Glycine max P93164, Gamma-glutamyl hydrolase

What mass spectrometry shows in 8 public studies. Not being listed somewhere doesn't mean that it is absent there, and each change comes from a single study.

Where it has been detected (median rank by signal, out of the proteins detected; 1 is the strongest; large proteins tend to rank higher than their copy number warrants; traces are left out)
leaf: no. 66 of 1800 (4 studies, 31 to 100)
tofu: no. 85 of 1300 (1 study)
alternative protein food: no. 160 of 4300 (1 study)
seed: no. 190 of 3500 (1 study)
leaf (Glycine max with Tetranychus urticae): no. 140 of 840 (1 study)
miso (microbial community with Glycine max): no. 200 of 1200 (1 study)
tempeh (microbial community with Glycine max): no. 300 of 1100 (1 study)
radicle: no. 880 of 3100 (1 study)

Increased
low phosphate vs high phosphate, in first trifoliate leaves of soybean (Williams 82) seedlings grown hydroponically: 3.4x (n=3)